Usp34 (ubiquitinyl hydrolase 1) in Rattus norvegicus

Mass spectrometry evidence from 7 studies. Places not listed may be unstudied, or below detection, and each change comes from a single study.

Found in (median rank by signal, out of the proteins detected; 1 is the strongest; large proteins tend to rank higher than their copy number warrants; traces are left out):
INS-1E cells — #2900 of 10000 (1 study)
prostate — #1900 of 3900 (1 study)
neurointermediate lobe of pituitary — #3800 of 7400 (2 studies, 3800 to 3900)
primitive heart tube — #4000 of 7100 (1 study)
heart primordium — #4100 of 7200 (1 study)
cultured neuronal cells — #4000 of 6300 (1 study)
frontal cortex — #4200 of 6700 (1 study)

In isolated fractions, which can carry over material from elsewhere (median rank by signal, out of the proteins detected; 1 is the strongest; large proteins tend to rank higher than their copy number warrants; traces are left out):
INS-1E cells, nucleus — #2300 of 9300 (1 study)
INS-1E cells, membranes — #2600 of 9300 (1 study)